Title: Phosphorylated intermediates, nucleotides and organic acids in lung endothelial cells from control lambs

Endothelial cells were derived from the lungs of normal lambs (Ovis aries). They served as controls in a study of a lamb model of congenital heart disease, in which a graft placed between the pulmonary artery and aorta before birth creates a chronic left-to-right shunt that raises blood flow and pressure in the lung circulation. A targeted panel of glycolytic, pentose phosphate and citric acid cycle intermediates, adenine nucleotides and cofactors was measured by HILIC LC-MS in negative ion mode.

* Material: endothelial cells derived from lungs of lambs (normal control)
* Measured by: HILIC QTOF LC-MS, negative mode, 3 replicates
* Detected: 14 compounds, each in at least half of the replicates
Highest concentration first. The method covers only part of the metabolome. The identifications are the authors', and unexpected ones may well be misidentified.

1. Citric acid or Isocitric acid
2. AMP
3. Hexose phosphate
4. ATP
5. ADP
6. Malic acid: found in 2 of 3
7. Fructose 1,6-bisphosphate
8. Pentose phosphate
9. Phosphoenolpyruvic acid
10. 2-Phosphoglyceric acid or 3-Phosphoglyceric acid
11. NADP+
12. 6-Phosphogluconic acid
13. Acetyl-CoA
14. FAD

Citrate or isocitrate, the adenine nucleotides and hexose phosphates make up most of this small panel, and acetyl-CoA and FAD sit at the bottom. AMP ranks above ATP. Adenine nucleotides are quickly dephosphorylated during cell harvest and quenching, so this ratio may not reflect the energy state of living cells.